Canis lupus PKP2 Plakophilin 2 [E2RHY0]

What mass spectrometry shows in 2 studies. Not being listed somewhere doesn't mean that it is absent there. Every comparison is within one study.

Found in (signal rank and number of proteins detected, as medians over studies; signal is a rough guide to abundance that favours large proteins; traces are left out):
* MDCK cells (Canis lupus familiaris with Influenza A virus) [no. 760 of 1300 (1 study)]
* SI-6 cells (Canis lupus familiaris with Influenza A virus) [no. 830 of 1300 (1 study)]

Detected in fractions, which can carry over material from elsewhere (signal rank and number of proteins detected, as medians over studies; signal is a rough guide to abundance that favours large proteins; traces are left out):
* distal colon, mucus [no. 1000 of 3600 (1 study)]